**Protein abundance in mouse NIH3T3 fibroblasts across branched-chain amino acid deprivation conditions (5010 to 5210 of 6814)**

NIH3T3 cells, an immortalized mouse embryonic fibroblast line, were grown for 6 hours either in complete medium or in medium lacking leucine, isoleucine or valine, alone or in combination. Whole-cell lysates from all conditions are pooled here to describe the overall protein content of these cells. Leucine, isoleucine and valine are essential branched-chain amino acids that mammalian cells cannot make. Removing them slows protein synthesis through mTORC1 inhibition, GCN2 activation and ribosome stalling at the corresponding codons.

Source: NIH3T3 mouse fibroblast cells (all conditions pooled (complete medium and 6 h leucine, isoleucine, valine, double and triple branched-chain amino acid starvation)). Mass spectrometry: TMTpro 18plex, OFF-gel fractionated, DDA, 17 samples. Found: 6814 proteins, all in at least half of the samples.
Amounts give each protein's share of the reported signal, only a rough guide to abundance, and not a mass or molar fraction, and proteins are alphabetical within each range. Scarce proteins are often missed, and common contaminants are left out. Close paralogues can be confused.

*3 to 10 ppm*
Abhd5 (1-acylglycerol-3-phosphate O-acyltransferase ABHD5)
Agap1 (Arf-GAP with GTPase, ANK repeat and PH domain-containing protein 1)
Agpat4 (1-acyl-sn-glycerol-3-phosphate acyltransferase delta)
Alg13 (UDP-N-acetylglucosamine transferase subunit ALG13)
Angptl1 (Angiopoietin-related protein 1)
Anks1 (Ankyrin repeat and SAM domain-containing 1)
Arfip2 (Arfaptin-2)
Arih2 (E3 ubiquitin-protein ligase ARIH2)
Atp4b (Potassium-transporting ATPase subunit beta)
Atp6v1g1 (V-type proton ATPase subunit G 1)
Atr (Serine/threonine-protein kinase ATR)
B4galt1 (Beta-1,4-galactosyltransferase 1)
Baz2b (Bromodomain adjacent to zinc finger domain protein 2B)
Bcas3 (BCAS3 microtubule associated cell migration factor)
Bcs1l (Mitochondrial chaperone BCS1)
Bmpr1a (Bone morphogenetic protein receptor type-1A)
Brca1 (Breast cancer type 1 susceptibility protein homolog)
C2cd5 (C2 domain-containing protein 5)
C3 (Complement C3)
Carmil2 (Capping protein, Arp2/3 and myosin-I linker protein 2)
Ccpg1 (Cell cycle progression protein 1)
Ccs (Copper chaperone for superoxide dismutase)
Cd82 (CD82 antigen)
Cdc42ep1 (Cdc42 effector protein 1)
Cdkal1 (Threonylcarbamoyladenosine tRNA methylthiotransferase)
Cenph (Centromere protein H)
Cfap418 (Cilia- and flagella-associated protein 418)
Chst14 (Carbohydrate sulfotransferase 14)
Cibar1 (CBY1-interacting BAR domain-containing protein 1)
Cmtr2 (Cap-specific mRNA (nucleoside-2'-O-)-methyltransferase 2)
Col12a1 (Collagen alpha-1(XII) chain)
Coq5 (2-methoxy-6-polyprenyl-1,4-benzoquinol methylase, mitochondrial)
Cox18 (Cytochrome c oxidase assembly protein COX18, mitochondrial)
Cox7c (Cytochrome c oxidase subunit 7C, mitochondrial)
Creg1 (Protein CREG1)
Csnk1e (Casein kinase I isoform epsilon)
Ctdsp1 (Carboxy-terminal domain RNA polymerase II polypeptide A small phosphatase 1)
Ctif (CBP80/20-dependent translation initiation factor)
Cwf19l2 (CWF19-like protein 2)
Cxxc1 (CXXC-type zinc finger protein 1)
Dda1 (DET1- and DDB1-associated protein 1)
Derl1 (Derlin-1)
Dgat1 (Diacylglycerol O-acyltransferase 1)
Dhtkd1 (2-oxoadipate dehydrogenase complex component E1)
Dlg3 (Disks large homolog 3)
Dnah17 (Dynein axonemal heavy chain 17)
Dnajb2 (DnaJ homolog subfamily B member 2)
Dnajc16 (DnaJ homolog subfamily C member 16)
Dstyk (Dual serine/threonine and tyrosine protein kinase)
Dtl (Denticleless protein homolog)
Epb41 (Protein 4.1)
Evi5 (Ecotropic viral integration site 5 protein)
Extl2 (Exostosin-like 2)
Fam118a (Protein FAM118A)
Fam193a (Protein FAM193A)
Fam210b (Protein FAM210B, mitochondrial)
Fam83d (Protein FAM83D)
Flad1 (FAD synthase)
Fut11 (GDP-fucose protein O-fucosyltransferase 4)
Fyb1 (FYN-binding protein 1)
Garre1 (Granule-associated Rac and RHOG effector 1)
Gatd1 (Glutamine amidotransferase-like class 1 domain-containing protein 1)
Gemin8 (Gem-associated protein 8)
Glrx2 (Glutaredoxin-2, mitochondrial)
Gm30302 (Predicted gene, 30302)
Gpatch1 (G patch domain-containing protein 1)
Gstp2 (Glutathione S-transferase P 2)
Gstz1 (Maleylacetoacetate isomerase)
H1-2 (Histone H1.2)
Hebp2 (Heme-binding protein 2)
Hfm1 (Probable ATP-dependent DNA helicase HFM1)
Homer1 (Homer protein homolog 1)
Hsd17b8 ((3R)-3-hydroxyacyl-CoA dehydrogenase)
Ibtk (Inhibitor of Bruton tyrosine kinase)
Ifnar1 (Interferon alpha/beta receptor 1)
Ift25 (Intraflagellar transport protein 25 homolog)
Inpp5d (Phosphatidylinositol 3,4,5-trisphosphate 5-phosphatase 1)
Insr (Insulin receptor)
Isca1 (Iron-sulfur cluster assembly 1 homolog, mitochondrial)
Kdm5a (Lysine-specific demethylase 5A)
Kif18b (Kinesin-like protein KIF18B)
Kifap3 (Kinesin-associated protein 3)
Lrig1 (Leucine-rich repeats and immunoglobulin-like domains protein 1)
Lrrc20 (Leucine-rich repeat-containing protein 20)
Lsm10 (U7 snRNA-associated Sm-like protein LSm10)
Lsm11 (U7 snRNA-associated Sm-like protein LSm11)
Mastl (Serine/threonine-protein kinase greatwall)
Mcoln1 (Mucolipin-1)
Med14 (Mediator of RNA polymerase II transcription subunit 14)
Med22 (Mediator of RNA polymerase II transcription subunit 22)
Met (Hepatocyte growth factor receptor)
Mgrn1 (E3 ubiquitin-protein ligase MGRN1)
Mlh1 (DNA mismatch repair protein Mlh1)
Mras (Ras-related protein M-Ras)
Mroh1 (Maestro heat-like repeat-containing protein family member 1)
Mrpl42 (Large ribosomal subunit protein mL42)
Mrpl47 (Large ribosomal subunit protein uL29m)
Mrps18b (Small ribosomal subunit protein mS40)
Mtmr12 (Myotubularin-related protein 12)
Mtmr6 (Phosphatidylinositol-3,5-bisphosphate 3-phosphatase MTMR6)
Myo5c (Myosin VC)
Ndel1 (Nuclear distribution protein nudE-like 1)
Ndufaf8 (NADH dehydrogenase [ubiquinone] 1 alpha subcomplex assembly factor 8)
Ndufc2 (NADH dehydrogenase [ubiquinone] 1 subunit C2)
Nfatc1 (Nuclear factor of activated T-cells c1 isoform IA-IXL)
Nfrkb (Nuclear factor related to kappa-B-binding protein)
Nit1 (Deaminated glutathione amidase)
Nrbf2 (Nuclear receptor-binding factor 2)
Nrm (Nurim)
Nsmce4a (Non-structural maintenance of chromosomes element 4)
Nusap1 (Nucleolar and spindle-associated protein 1)
Obi1 (ORC ubiquitin ligase 1)
Osbpl1a (Oxysterol-binding protein)
Osbpl5 (Oxysterol-binding protein-related protein 5)
Oxsm (3-oxoacyl-[acyl-carrier-protein] synthase, mitochondrial)
Pgpep1 (Pyroglutamyl-peptidase 1)
Phf6 (PHD finger protein 6)
Pick1 (PRKCA-binding protein)
Pip4p2 (Type 2 phosphatidylinositol 4,5-bisphosphate 4-phosphatase)
Plaat3 (Phospholipase A and acyltransferase 3)
Plin4 (Perilipin-4)
Plscr1 (Phospholipid scramblase 1)
Pold2 (DNA polymerase delta subunit 2)
Polr1f (DNA-directed RNA polymerase I subunit RPA43)
Polr3h (DNA-directed RNA polymerase III subunit RPC8)
Pop7 (Ribonuclease P protein subunit p20)
Pou2f1 (POU domain protein)
Ppp1r12c (Protein phosphatase 1 regulatory subunit 12C)
Ppp2r5b (Serine/threonine-protein phosphatase 2A 56 kDa regulatory subunit beta isoform)
Ppp3cb (Serine/threonine-protein phosphatase)
Prcc (Papillary Renal Cell carcinoma (Translocation-associated))
Prnp (Major prion protein)
Pusl1 (tRNA pseudouridine synthase-like 1)
Q5EBG8 (Uncharacterized protein C1orf50 homolog)
Qser1 (Glutamine and serine-rich protein 1)
Rabl3 (Rab-like protein 3)
Rad17 (Cell cycle checkpoint protein RAD17)
Rasal3 (RAS protein activator-like-3)
Rbbp9 (Serine hydrolase RBBP9)
Rbl1 (Retinoblastoma-like protein 1)
Rcc1l (RCC1-like G exchanging factor-like protein)
Rdh10 (Retinol dehydrogenase 10)
Rflnb (Refilin-B)
Rgs19 (Regulator of G-protein-signaling 19)
Rhbdf1 (Inactive rhomboid protein 1)
Rmc1 (Regulator of MON1-CCZ1 complex)
Rnf185 (E3 ubiquitin-protein ligase RNF185)
Rnf25 (E3 ubiquitin-protein ligase RNF25)
Rpp38 (Ribonuclease P protein subunit p38)
Rps6ka5 (Ribosomal protein S6 kinase alpha-5)
Rpusd4 (Pseudouridylate synthase RPUSD4, mitochondrial)
Sap30 (Histone deacetylase complex subunit SAP30)
Sdhc (Succinate dehydrogenase cytochrome b560 subunit, mitochondrial)
Sh3d19 (SH3 domain-containing protein 19)
Slc11a2 (Natural resistance-associated macrophage protein 2)
Slco3a1 (Solute carrier organic anion transporter family member 3A1)
Smarcal1 (SWI/SNF-related matrix-associated actin-dependent regulator of chromatin subfamily A-like protein 1)
Smg9 (Nonsense-mediated mRNA decay factor SMG9)
Spdl1 (Protein Spindly)
Spred1 (Sprouty-related, EVH1 domain-containing protein 1)
Spryd7 (SPRY domain-containing protein 7)
Spty2d1 (Protein SPT2 homolog)
Srpk2 (SRSF protein kinase 2)
St7 (Suppressor of tumorigenicity 7 protein)
Stk11 (Serine/threonine-protein kinase STK11)
Stk4 (Serine/threonine-protein kinase 4)
Stxbp5 (Syntaxin-binding protein 5)
Suds3 (Sin3 histone deacetylase corepressor complex component SDS3)
Tada1 (Transcriptional adapter 1)
Taf12 (Transcription initiation factor TFIID subunit 12)
Tbc1d9b (TBC1 domain family member 9B)
Tbcel (Tubulin-specific chaperone cofactor E-like protein)
Tex15 (Testis-expressed protein 15)
Tgfb1i1 (Transforming growth factor beta-1-induced transcript 1 protein)
Tgfbr1 (TGF-beta receptor type-1)
Ticrr (Treslin)
Timm10b (Mitochondrial import inner membrane translocase subunit Tim10 B)
Timm29 (Mitochondrial import inner membrane translocase subunit Tim29)
Tmem237 (Transmembrane protein 237)
Tmem63b (Mechanosensitive cation channel TMEM63B)
Tmem70 (Transmembrane protein 70, mitochondrial)
Topbp1 (DNA topoisomerase 2-binding protein 1)
Trafd1 (TRAF-type zinc finger domain-containing protein 1)
Tsku (Tsukushi)
Tssc4 (U5 small nuclear ribonucleoprotein TSSC4)
Ttc13 (Tetratricopeptide repeat domain 13)
Tubal3 (Tubulin alpha chain-like 3)
Unkl (Putative E3 ubiquitin-protein ligase UNKL)
Uri1 (Unconventional prefoldin RPB5 interactor)
Usp25 (Ubiquitin carboxyl-terminal hydrolase 25)
Usp46 (Ubiquitin carboxyl-terminal hydrolase 46)
Wac (WW domain-containing adapter protein with coiled-coil)
Wdr73 (Integrator complex assembly factor WDR73)
Wdr90 (WD repeat-containing protein 90)
Wrap53 (Telomerase Cajal body protein 1)
Xylb (Xylulose kinase)
Yod1 (Ubiquitin thioesterase OTU1)
Zdhhc13 (Palmitoyltransferase ZDHHC13)
Zfp36 (mRNA decay activator protein ZFP36)
Zfp941 (Zinc finger protein 941)
Zfyve1 (Zinc finger FYVE domain-containing protein 1)